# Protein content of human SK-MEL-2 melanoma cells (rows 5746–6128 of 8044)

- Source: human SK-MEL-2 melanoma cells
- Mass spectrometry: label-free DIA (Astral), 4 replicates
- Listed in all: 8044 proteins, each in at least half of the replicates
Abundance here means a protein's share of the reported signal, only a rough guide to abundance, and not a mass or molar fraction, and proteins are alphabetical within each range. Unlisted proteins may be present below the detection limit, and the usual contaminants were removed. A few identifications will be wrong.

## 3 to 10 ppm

| Gene name | Protein |
| --- | --- |
| ABCC2 | ATP-binding cassette sub-family C member 2 |
| ABL1 | Tyrosine-protein kinase ABL1 |
| ACTA1/ACTG2/ACTA2 | Actin, alpha skeletal muscle |
| ACTR6 | Actin-related protein 6 |
| ACVR1 | Activin receptor type-1 |
| ADAR | Double-stranded RNA-specific adenosine deaminase |
| AFAP1 | Actin filament-associated protein 1 |
| AFAP1L1 | Actin filament-associated protein 1-like 1 |
| AFAP1L2 | Actin filament-associated protein 1-like 2 |
| AMBRA1 | Activating molecule in BECN1-regulated autophagy protein 1 |
| AMMECR1L | AMMECR1-like protein |
| AMPD2 | AMP deaminase 2 |
| AMPH | Amphiphysin |
| AMZ2 | Archaemetzincin-2 |
| ANAPC16 | Anaphase-promoting complex subunit 16 |
| ANKRD2 | Ankyrin repeat domain-containing protein 2 |
| ANKRD39 | Ankyrin repeat domain-containing protein 39 |
| AP4M1 | AP-4 complex subunit mu-1 |
| AP4S1 | AP-4 complex subunit sigma-1 |
| APOBEC3D | DNA dC->dU-editing enzyme APOBEC-3D |
| APOBEC3F | DNA dC->dU-editing enzyme APOBEC-3F |
| APP | Amyloid-beta precursor protein |
| ARFIP2 | Arfaptin-2 |
| ARSB | Arylsulfatase B |
| ASDURF | ASNSD1 upstream open reading frame protein |
| ASXL2 | Putative Polycomb group protein ASXL2 |
| ATF1 | Cyclic AMP-dependent transcription factor ATF-1 |
| ATG13 | Autophagy-related protein 13 |
| ATP11C | Phospholipid-transporting ATPase IG |
| ATXN1L | Ataxin-1-like |
| ATXN7 | Ataxin-7 |
| AUH | Methylglutaconyl-CoA hydratase, mitochondrial |
| BBX | HMG box transcription factor BBX |
| BCAT1 | Branched-chain-amino-acid aminotransferase, cytosolic |
| BCL2 | Apoptosis regulator Bcl-2 |
| BICD1 | Protein bicaudal D homolog 1 |
| BLOC1S6 | Biogenesis of lysosome-related organelles complex 1 subunit 6 |
| BLTP3A | Bridge-like lipid transfer protein family member 3A |
| BORCS6 | BLOC-1-related complex subunit 6 |
| BRD7 | Bromodomain-containing protein 7 |
| BUB1 | Mitotic checkpoint serine/threonine-protein kinase BUB1 |
| C19orf47 | Uncharacterized protein C19orf47 |
| C6orf47 | Uncharacterized protein C6orf47 |
| C7orf25 | UPF0415 protein C7orf25 |
| CAAP1 | Caspase activity and apoptosis inhibitor 1 |
| CABLES1 | CDK5 and ABL1 enzyme substrate 1 |
| CACUL1 | CDK2-associated and cullin domain-containing protein 1 |
| CADM1 | Cell adhesion molecule 1 |
| CARMIL2 | Capping protein, Arp2/3 and myosin-I linker protein 2 |
| CAVIN2 | Caveolae-associated protein 2 |
| CBX4 | E3 SUMO-protein ligase CBX4 |
| CCDC174 | Coiled-coil domain-containing protein 174 |
| CCDC71L | Coiled-coil domain-containing protein 71L |
| CCDC97 | Coiled-coil domain-containing protein 97 |
| CCP110 | Centriolar coiled-coil protein of 110 kDa |
| CDC25C | M-phase inducer phosphatase 3 |
| CDC6 | Cell division control protein 6 homolog |
| CDK5RAP2 | CDK5 regulatory subunit-associated protein 2 |
| CDKL5 | Cyclin-dependent kinase-like 5 |
| CDT1 | DNA replication factor Cdt1 |
| CENPC | Centromere protein C |
| CENPE | Centromere-associated protein E |
| CENPI | Centromere protein I |
| CENPU | Centromere protein U |
| CEP135 | Centrosomal protein of 135 kDa |
| CEP78 | Centrosomal protein of 78 kDa |
| CHD7 | Chromodomain-helicase-DNA-binding protein 7 |
| CHEK2 | Serine/threonine-protein kinase Chk2 |
| CHPF2 | Chondroitin sulfate glucuronyltransferase |
| CKAP2L | Cytoskeleton-associated protein 2-like |
| CLDN12 | Claudin-12 |
| CLEC16A | Protein CLEC16A |
| CMC4 | Cx9C motif-containing protein 4 |
| CNST | Consortin |
| COMTD1 | Catechol O-methyltransferase domain-containing protein 1 |
| CPNE2 | Copine-2 |
| CRADD | Death domain-containing protein CRADD |
| CRBN | Protein cereblon |
| CREBBP | CREB-binding protein |
| CTIF | CBP80/20-dependent translation initiation factor |
| CWC25 | Pre-mRNA-splicing factor CWC25 homolog |
| CWF19L2 | CWF19-like protein 2 |
| CYTH2 | Cytohesin-2 |
| DAAM2 | Disheveled-associated activator of morphogenesis 2 |
| DCAF15 | DDB1- and CUL4-associated factor 15 |
| DCAKD | Dephospho-CoA kinase domain-containing protein |
| DCP2 | m7GpppN-mRNA hydrolase |
| DCUN1D3 | DCN1-like protein 3 |
| DCUN1D4 | DCN1-like protein 4 |
| DENND6A | Protein DENND6A |
| DIAPH3 | Protein diaphanous homolog 3 |
| DIPK2A | Divergent protein kinase domain 2A |
| DNAAF2 | Protein kintoun |
| DNAJB4 | DnaJ homolog subfamily B member 4 |
| DNAJC30 | DnaJ homolog subfamily C member 30, mitochondrial |
| DNAJC6 | Auxilin |
| DOCK11 | Dedicator of cytokinesis protein 11 |
| DOCK4 | Dedicator of cytokinesis protein 4 |
| DPH6 | Diphthine--ammonia ligase |
| DPY19L3 | Protein C-mannosyl-transferase DPY19L3 |
| DPYSL4 | Dihydropyrimidinase-related protein 4 |
| DXO | Decapping and exoribonuclease protein |
| DYNC2I2 | Cytoplasmic dynein 2 intermediate chain 2 |
| E2F3 | Transcription factor E2F3 |
| ECHDC3 | Enoyl-CoA hydratase domain-containing protein 3, mitochondrial |
| EDRF1 | Erythroid differentiation-related factor 1 |
| EIF2D | Eukaryotic translation initiation factor 2D |
| EIF4ENIF1 | Eukaryotic translation initiation factor 4E transporter |
| ENTPD6 | Ectonucleoside triphosphate diphosphohydrolase 6 |
| EPB41L1 | Band 4.1-like protein 1 |
| EPHB4 | Ephrin type-B receptor 4 |
| ERCC5 | DNA excision repair protein ERCC-5 |
| ESPL1 | Separin |
| ETV3 | ETS translocation variant 3 |
| ETV6 | Transcription factor ETV6 |
| FAM200C | Protein FAM200C |
| FASTK | Fas-activated serine/threonine kinase |
| FAT1 | Protocadherin Fat 1 |
| FBXL8 | F-box/LRR-repeat protein 8 |
| FCHO1 | F-BAR domain only protein 1 |
| FCHO2 | F-BAR domain only protein 2 |
| FEM1C | Protein fem-1 homolog C |
| FKBP14 | Peptidyl-prolyl cis-trans isomerase FKBP14 |
| FOXP4 | Forkhead box protein P4 |
| FRMD6 | FERM domain-containing protein 6 |
| FRRS1 | Ferric-chelate reductase 1 |
| G6PC3 | Glucose-6-phosphatase 3 |
| GAMT | Guanidinoacetate N-methyltransferase |
| GATAD1 | GATA zinc finger domain-containing protein 1 |
| GIMAP2 | GTPase IMAP family member 2 |
| GLCE | D-glucuronyl C5-epimerase |
| GMFG | Glia maturation factor gamma |
| GON7 | EKC/KEOPS complex subunit GON7 |
| GORAB | RAB6-interacting golgin |
| GPATCH2 | G patch domain-containing protein 2 |
| GTF2A1 | Transcription initiation factor IIA subunit 1 |
| HDAC7 | Histone deacetylase 7 |
| HEATR6 | HEAT repeat-containing protein 6 |
| HELZ | Probable helicase with zinc finger domain |
| HEXIM2 | Protein HEXIM2 |
| HPDL | 4-hydroxyphenylpyruvate dioxygenase-like protein |
| HPS3 | BLOC-2 complex member HPS3 |
| HSCB | Iron-sulfur cluster co-chaperone protein HscB |
| HYI | Putative hydroxypyruvate isomerase |
| IGF1R | Insulin-like growth factor 1 receptor |
| INPP4A | Inositol polyphosphate-4-phosphatase type I A |
| INPP5A | Inositol polyphosphate-5-phosphatase A |
| JAK1 | Tyrosine-protein kinase JAK1 |
| KATNAL1 | Katanin p60 ATPase-containing subunit A-like 1 |
| KCTD5 | BTB/POZ domain-containing protein KCTD5 |
| KDM1B | Lysine-specific histone demethylase 2 |
| KIAA1191 | Putative monooxygenase p33MONOX |
| KIAA1217 | Sickle tail protein homolog |
| KIF1B | Kinesin-like protein KIF1B |
| KIFC3 | Kinesin-like protein KIFC3 |
| KLHL7 | Kelch-like protein 7 |
| LAMA5 | Laminin subunit alpha-5 |
| LATS1 | Serine/threonine-protein kinase LATS1 |
| LLGL1 | Lethal(2) giant larvae protein homolog 1 |
| LOXL2 | Lysyl oxidase homolog 2 |
| LRCH4 | Leucine-rich repeat and calponin homology domain-containing protein 4 |
| LRRC15 | Leucine-rich repeat-containing protein 15 |
| LRRC20 | Leucine-rich repeat-containing protein 20 |
| LRRC8C | Volume-regulated anion channel subunit LRRC8C |
| MAP1B | Microtubule-associated protein 1B |
| MAPK7 | Mitogen-activated protein kinase 7 |
| MARCHF7 | E3 ubiquitin-protein ligase MARCHF7 |
| MARF1 | Meiosis regulator and mRNA stability factor 1 |
| MAU2 | MAU2 chromatid cohesion factor homolog |
| MBP | Myelin basic protein |
| MCAT | Malonyl-CoA-acyl carrier protein transacylase, mitochondrial |
| MCM8 | DNA helicase MCM8 |
| MCRS1 | Microspherule protein 1 |
| MED25 | Mediator of RNA polymerase II transcription subunit 25 |
| MED30 | Mediator of RNA polymerase II transcription subunit 30 |
| METTL15 | 12S rRNA N(4)-cytidine methyltransferase METTL15 |
| METTL21A | Protein N-lysine methyltransferase METTL21A |
| MGA | MAX gene-associated protein |
| MGLL | Monoglyceride lipase |
| MIA | Melanoma-derived growth regulatory protein |
| MICALL1 | MICAL-like protein 1 |
| MIER1 | Mesoderm induction early response protein 1 |
| MLKL | Mixed lineage kinase domain-like protein |
| MLX | Max-like protein X |
| MOB3A | MOB kinase activator 3A |
| MT-ND1 | NADH-ubiquinone oxidoreductase chain 1 |
| MTHFR | Methylenetetrahydrofolate reductase (NADPH) |
| MTMR12 | Myotubularin-related protein 12 |
| MTX3 | Metaxin-3 |
| MYCBP | c-Myc-binding protein |
| NAA38 | N-alpha-acetyltransferase 38, NatC auxiliary subunit |
| NAA40 | N-alpha-acetyltransferase 40 |
| NABP2 | SOSS complex subunit B1 |
| NARF | Nuclear prelamin A recognition factor |
| NAV1 | Neuron navigator 1 |
| NCOA3 | Nuclear receptor coactivator 3 |
| NDUFAF5 | Arginine-hydroxylase NDUFAF5, mitochondrial |
| NDUFAF6 | NADH dehydrogenase (ubiquinone) complex I, assembly factor 6 |
| NECTIN2 | Nectin-2 |
| NFIB | Nuclear factor 1 B-type |
| NFRKB | Nuclear factor related to kappa-B-binding protein |
| NFYA | Nuclear transcription factor Y subunit alpha |
| NPEPL1 | Probable aminopeptidase NPEPL1 |
| NSMCE1 | Non-structural maintenance of chromosomes element 1 homolog |
| NUBPL | Iron-sulfur cluster transfer protein NUBPL |
| NUFIP1 | FMR1-interacting protein NUFIP1 |
| OMA1 | Metalloendopeptidase OMA1, mitochondrial |
| ORAI1 | Calcium release-activated calcium channel protein 1 |
| ORC1 | Origin recognition complex subunit 1 |
| OSBPL2 | Oxysterol-binding protein-related protein 2 |
| OXNAD1 | Oxidoreductase NAD-binding domain-containing protein 1 |
| OXR1 | Oxidation resistance protein 1 |
| PAAT | ATPase PAAT |
| PAG1 | Phosphoprotein associated with glycosphingolipid-enriched microdomains 1 |
| PAM | Peptidyl-glycine alpha-amidating monooxygenase |
| PARP10 | Protein mono-ADP-ribosyltransferase PARP10 |
| PARS2 | Probable proline--tRNA ligase, mitochondrial |
| PASK | PAS domain-containing serine/threonine-protein kinase |
| PAX3 | Paired box protein Pax-3 |
| PCCA | Propionyl-CoA carboxylase alpha chain, mitochondrial |
| PCMTD1 | Protein-L-isoaspartate O-methyltransferase domain-containing protein 1 |
| PDCL | Phosducin-like protein |
| PECR | Peroxisomal trans-2-enoyl-CoA reductase |
| PEX12 | Peroxisome assembly protein 12 |
| PEX5 | Peroxisomal targeting signal 1 receptor |
| PHLDB2 | Pleckstrin homology-like domain family B member 2 |
| PI4KA | Phosphatidylinositol 4-kinase alpha |
| PIAS1 | E3 SUMO-protein ligase PIAS1 |
| PIK3R2 | Phosphatidylinositol 3-kinase regulatory subunit beta |
| PIK3R3 | Phosphatidylinositol 3-kinase regulatory subunit gamma |
| PKP4 | Plakophilin-4 |
| PLCD3 | 1-phosphatidylinositol 4,5-bisphosphate phosphodiesterase delta-3 |
| PMF1 | Polyamine-modulated factor 1 |
| PMP2 | Myelin P2 protein |
| PNPLA2 | Patatin-like phospholipase domain-containing protein 2 |
| POLR1E | DNA-directed RNA polymerase I subunit RPA49 |
| POLR2D | DNA-directed RNA polymerase II subunit RPB4 |
| POLR3H | DNA-directed RNA polymerase III subunit RPC8 |
| POM121/POM121C | Nuclear envelope pore membrane protein POM 121 |
| POMGNT1 | Protein O-linked-mannose beta-1,2-N-acetylglucosaminyltransferase 1 |
| POMGNT2 | Protein O-linked-mannose beta-1,4-N-acetylglucosaminyltransferase 2 |
| POP5 | Ribonuclease P/MRP protein subunit POP5 |
| POT1 | Protection of telomeres protein 1 |
| PPP2R2D | Serine/threonine-protein phosphatase 2A 55 kDa regulatory subunit B delta isoform |
| PPP6R2 | Serine/threonine-protein phosphatase 6 regulatory subunit 2 |
| PPTC7 | Protein phosphatase PTC7 homolog |
| PRDM2 | PR domain zinc finger protein 2 |
| PRKD3 | Serine/threonine-protein kinase D3 |
| PRPF40B | Pre-mRNA-processing factor 40 homolog B |
| PRR11 | Proline-rich protein 11 |
| PRUNE1 | Exopolyphosphatase PRUNE1 |
| PSEN1 | Presenilin-1 |
| PTPRA | Receptor-type tyrosine-protein phosphatase alpha |
| PYROXD1 | Pyridine nucleotide-disulfide oxidoreductase domain-containing protein 1 |
| RAB3A | Ras-related protein Rab-3A |
| RAB3B | Ras-related protein Rab-3B |
| RABIF | Guanine nucleotide exchange factor MSS4 |
| RAD17 | Cell cycle checkpoint protein RAD17 |
| RAI1 | Retinoic acid-induced protein 1 |
| RALGAPA1 | Ral GTPase-activating protein subunit alpha-1 |
| RALGPS2 | Ras-specific guanine nucleotide-releasing factor RalGPS2 |
| RAP2C | Ras-related protein Rap-2c |
| RAVER2 | Ribonucleoprotein PTB-binding 2 |
| RBCK1 | RanBP-type and C3HC4-type zinc finger-containing protein 1 |
| RBM23 | Probable RNA-binding protein 23 |
| RBPMS | RNA-binding protein with multiple splicing |
| RDH10 | Retinol dehydrogenase 10 |
| RFWD3 | E3 ubiquitin-protein ligase RFWD3 |
| RHPN2 | Rhophilin-2 |
| RMI2 | RecQ-mediated genome instability protein 2 |
| RPAP2 | Putative RNA polymerase II subunit B1 CTD phosphatase RPAP2 |
| RRM2B | Ribonucleoside-diphosphate reductase subunit M2 B |
| RSAD1 | Radical S-adenosyl methionine domain-containing protein 1, mitochondrial |
| SBF1 | Myotubularin-related protein 5 |
| SEC14L1 | SEC14-like protein 1 |
| SELENOH | Selenoprotein H |
| SERINC3 | Serine incorporator 3 |
| SGSH | N-sulphoglucosamine sulphohydrolase |
| SHQ1 | Protein SHQ1 homolog |
| SHROOM2 | Protein Shroom2 |
| SIN3B | Paired amphipathic helix protein Sin3b |
| SKA1 | SKA complex subunit 1 |
| SLC16A6 | Monocarboxylate transporter 7 |
| SLC25A25 | Mitochondrial adenyl nucleotide antiporter SLC25A25 |
| SLC37A4 | Glucose-6-phosphate exchanger SLC37A4 |
| SLC6A6 | Sodium- and chloride-dependent taurine transporter |
| SMAD3 | Mothers against decapentaplegic homolog 3 |
| SMG6 | Telomerase-binding protein EST1A |
| SMG7 | Nonsense-mediated mRNA decay factor SMG7 |
| SMTN | Smoothelin |
| SMYD4 | Protein-lysine N-methyltransferase SMYD4 |
| SNAPIN | SNARE-associated protein Snapin |
| SORBS1 | Sorbin and SH3 domain-containing protein 1 |
| SOX13 | Transcription factor SOX-13 |
| SOX5 | Transcription factor SOX-5 |
| SP140L | Nuclear body protein SP140-like protein |
| SPAG1 | Sperm-associated antigen 1 |
| SPATA20 | Spermatogenesis-associated protein 20 |
| SPRYD7 | SPRY domain-containing protein 7 |
| SSH3 | Protein phosphatase Slingshot homolog 3 |
| STAT5B | Signal transducer and activator of transcription 5B |
| STK25 | Serine/threonine-protein kinase 25 |
| STK26 | Serine/threonine-protein kinase 26 |
| STX2 | Syntaxin-2 |
| SUMO1 | Small ubiquitin-related modifier 1 |
| SUOX | Sulfite oxidase, mitochondrial |
| SYNE3 | Nesprin-3 |
| TAOK1 | Serine/threonine-protein kinase TAO1 |
| TBC1D22A | TBC1 domain family member 22A |
| TBCEL | Tubulin-specific chaperone cofactor E-like protein |
| TCIRG1 | V-type proton ATPase 116 kDa subunit a 3 |
| TDRKH | Tudor and KH domain-containing protein |
| TFAP2A | Transcription factor AP-2-alpha |
| TGFBI | Transforming growth factor-beta-induced protein ig-h3 |
| TGFBR1 | TGF-beta receptor type-1 |
| TIFA | TRAF-interacting protein with FHA domain-containing protein A |
| TINF2 | TERF1-interacting nuclear factor 2 |
| TMEM160 | Transmembrane protein 160 |
| TMEM177 | Transmembrane protein 177 |
| TMEM179B | Transmembrane protein 179B |
| TMEM184C | Transmembrane protein 184C |
| TMEM259 | Membralin |
| TMEM35B | Transmembrane protein 35B |
| TMEM50A | Transmembrane protein 50A |
| TMEM59 | Transmembrane protein 59 |
| TMEM68 | DGAT1/2-independent enzyme synthesizing storage lipids |
| TMEM87B | Transmembrane protein 87B |
| TMEM9B | Transmembrane protein 9B |
| TNFAIP3 | Tumor necrosis factor alpha-induced protein 3 |
| TNFAIP8 | Tumor necrosis factor alpha-induced protein 8 |
| TOR2A | Torsin-2A |
| TRAK2 | Trafficking kinesin-binding protein 2 |
| TRAM2 | Translocating chain-associated membrane protein 2 |
| TRAPPC9 | Trafficking protein particle complex subunit 9 |
| TRIO | Triple functional domain protein |
| TRIT1 | tRNA dimethylallyltransferase |
| TRPC4AP | Short transient receptor potential channel 4-associated protein |
| TRPV4 | Transient receptor potential cation channel subfamily V member 4 |
| TSC1 | Hamartin |
| TTC39C | Tetratricopeptide repeat protein 39C |
| TTC5 | Tetratricopeptide repeat protein 5 |
| TTC9C | Tetratricopeptide repeat protein 9C |
| TTF1 | Transcription termination factor 1 |
| TTPAL | Alpha-tocopherol transfer protein-like |
| TUBE1 | Tubulin epsilon chain |
| TUBGCP5 | Gamma-tubulin complex component 5 |
| UNC119B | Protein unc-119 homolog B |
| USP28 | Ubiquitin carboxyl-terminal hydrolase 28 |
| UVRAG | UV radiation resistance-associated gene protein |
| VEZT | Vezatin |
| VMA22 | Vacuolar ATPase assembly protein VMA22 |
| VRK2 | Serine/threonine-protein kinase VRK2 |
| WDFY3 | WD repeat and FYVE domain-containing protein 3 |
| WDR24 | GATOR2 complex protein WDR24 |
| WDR47 | WD repeat-containing protein 47 |
| WRAP53 | Telomerase Cajal body protein 1 |
| WRAP73 | WD repeat-containing protein WRAP73 |
| WWP2 | NEDD4-like E3 ubiquitin-protein ligase WWP2 |
| XPR1 | Solute carrier family 53 member 1 |
| XXYLT1 | Xyloside xylosyltransferase 1 |
| ZBTB33 | Transcriptional regulator Kaiso |
| ZBTB38 | Zinc finger and BTB domain-containing protein 38 |
| ZBTB7A | Zinc finger and BTB domain-containing protein 7A |
| ZC3H8 | Zinc finger CCCH domain-containing protein 8 |
| ZCCHC7 | Zinc finger CCHC domain-containing protein 7 |
| ZDHHC5 | Palmitoyltransferase ZDHHC5 |
| ZFAND2B | AN1-type zinc finger protein 2B |
| ZFYVE26 | Zinc finger FYVE domain-containing protein 26 |
| ZHX2 | Zinc fingers and homeoboxes protein 2 |
| ZHX3 | Zinc fingers and homeoboxes protein 3 |
| ZKSCAN1 | Zinc finger protein with KRAB and SCAN domains 1 |
| ZNF112 | Zinc finger protein 112 |
| ZNF143 | Zinc finger protein 143 |
| ZNF280C | Zinc finger protein 280C |
| ZNF462 | Zinc finger protein 462 |
| ZNF512B | Zinc finger protein 512B |
| ZNF529 | Zinc finger protein 529 |
| ZNF580 | Zinc finger protein 580 |
| ZNF654 | Zinc finger protein 654 |
| ZNF668 | Zinc finger protein 668 |
| ZNF703 | Zinc finger protein 703 |
| ZNF740 | Zinc finger protein 740 |
| ZNHIT1 | Zinc finger HIT domain-containing protein 1 |